RAD21 (Uncharacterized protein) in Gallus gallus

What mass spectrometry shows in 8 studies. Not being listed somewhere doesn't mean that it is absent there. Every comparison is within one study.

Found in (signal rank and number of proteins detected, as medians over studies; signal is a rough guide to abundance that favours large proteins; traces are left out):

chondrogenic micromass culture; #1100 of 5900 (1 study)
DT40 cells; #1100 of 5100 (2 studies, 1000 to 1200)
bursa of Fabricius (Gallus gallus with Reticuloendotheliosis virus); #1200 of 5600 (1 study)
midbrain; #1300 of 5800 (1 study)
brain; #2300 of 6300 (1 study)
liver; #3100 of 5300 (1 study)

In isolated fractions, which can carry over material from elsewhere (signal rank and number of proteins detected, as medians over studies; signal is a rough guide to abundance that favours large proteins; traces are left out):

DT40 cells, chromatin; #670 of 4200 (1 study)

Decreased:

day 15 vs day 1 of chondrogenic culture — chondrogenic micromass cultures from chicken embryonic limb bud chondroprogenitor cells — 3.4x (n=3)
day 6 vs day 1 of chondrogenic culture — chondrogenic micromass cultures from chicken embryonic limb bud chondroprogenitor cells — 2.6x (n=3)

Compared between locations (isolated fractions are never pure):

migrasomes (collagen) vs cell body — Gallus gallus embryo cells — 1.3x lower (n=3)
migrasomes (trypsin) vs cell body — Gallus gallus embryo cells — 1.6x lower (n=2)